== Bos taurus Citron Rho-interacting kinase (CIT) [A0A3Q1LV55] ==

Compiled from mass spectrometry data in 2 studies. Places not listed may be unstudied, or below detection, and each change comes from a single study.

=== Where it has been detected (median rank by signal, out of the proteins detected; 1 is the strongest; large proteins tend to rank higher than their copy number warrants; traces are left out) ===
blastocyst [#680 of 2000 (1 study)]
MDBK cells [#1000 of 3100 (1 study)]
MDBK cells (Bos taurus with Caprine alphaherpesvirus 1) [#1200 of 3100 (1 study)]
8-12 cell embryo [#900 of 1600 (1 study)]
4-6 cell embryo [#1100 of 1600 (1 study)]